## Escherichia coli tktA (Transketolase 1) [P27302]

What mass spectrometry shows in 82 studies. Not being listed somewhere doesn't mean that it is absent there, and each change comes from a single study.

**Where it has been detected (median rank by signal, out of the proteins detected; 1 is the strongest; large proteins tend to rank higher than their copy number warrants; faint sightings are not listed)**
- cultured cells (Escherichia coli with Escherichia virus T7) | no. 85 of 2700 (1 study)
- cultured cells (Escherichia coli with Piromyces finnis) | no. 84 of 1600 (1 study)
- cultured cells (Escherichia coli with Eggerthella lenta) | no. 82 of 1300 (1 study)
- cultured cells | no. 99 of 1600 (69 studies, middle half 80 to 140)
- adhered cells | no. 95 of 1000 (1 study)
- biofilm | no. 160 of 2100 (2 studies, 140 to 180)
- cultured cells (Escherichia coli with Escherichia phage hildybeyeler) | no. 230 of 2400 (1 study)
- SNU-C5 cells (Homo sapiens with Escherichia coli) | no. 2900 of 9100 (1 study)

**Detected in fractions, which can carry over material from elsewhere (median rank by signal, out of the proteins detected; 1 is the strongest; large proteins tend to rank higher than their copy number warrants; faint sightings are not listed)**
- culture medium (Escherichia phage lambda with Escherichia coli) | no. 61 of 1500 (1 study)
- cultured cells, Tris-soluble fraction | no. 49 of 830 (1 study)
- cultured cells, 20S particles | no. 68 of 1100 (1 study)
- cultured cells, biomineralized gold nanoparticles | no. 32 of 230 (1 study)
- cultured cells, 30S ribosomal particles | no. 83 of 1000 (1 study)
- cultured cells, inclusion bodies | no. 92 of 1100 (1 study)
- cultured cells, OOPS interphase | no. 100 of 1100 (1 study)
- cultured cells, soluble high molecular weight fraction | no. 170 of 1800 (1 study)
- cultured cells, soluble fraction | no. 200 of 2100 (1 study)
- cultured cells, 40S particles | no. 150 of 1000 (1 study)
- cultured cells, insoluble fraction | no. 210 of 1900 (3 studies, 170 to 370)
- cultured cells, protein aggregates | no. 360 of 2400 (1 study)
- cultured cells, extracellular vesicles | no. 220 of 750 (1 study)
- cultured cells, 50S ribosomal particles | no. 250 of 860 (1 study)

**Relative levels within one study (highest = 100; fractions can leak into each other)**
- fractions of cultured cells: Tris-soluble fraction 100, Tris/Triton X-100-soluble fraction 3

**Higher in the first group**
- Escherichia coli K-12 DH5α cells grown in M9LB medium | exponential phase vs lag phase | 1.4x (n=3)
- Escherichia coli K-12 MG1655 cells grown in Gutnick minimal medium and nitrogen-starved for 24 h | hfq deletion vs wild type | 2.4x (n=3)
- Escherichia coli cells grown in M9 minimal medium | glucose plus casamino acids vs glucose only, strain LY177 | 1.6x (n=3)
- human SNU-C5 colorectal cancer cells | EPEC-0 infection (2 h) vs uninfected | 14x (n=2)
- human SNU-C5 colorectal cancer cells | EPEC-1 infection (2 h) vs uninfected | 65x (n=2)
- human SNU-C5 colorectal cancer cells | EPEC-2 infection (2 h) vs uninfected | 54x (n=2)
- human SNU-C5 colorectal cancer cells | EPEC-1 TirAA infection (2 h) vs uninfected | 79x (n=2)

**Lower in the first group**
- Escherichia coli K-12 MG1655 cells grown in Gutnick minimal medium and nitrogen-starved for 24 h | sdsR deletion vs wild type | 1.9x (n=3)

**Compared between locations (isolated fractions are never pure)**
- Escherichia coli K-12 MG1655 cells grown in LB to early stationary phase | Tris/Triton X-100-soluble fraction vs Tris-soluble fraction | 19x lower (n=3)
- Escherichia coli cultured cells | outer membrane vesicles vs parent whole bacteria | 2.2x lower (n=3)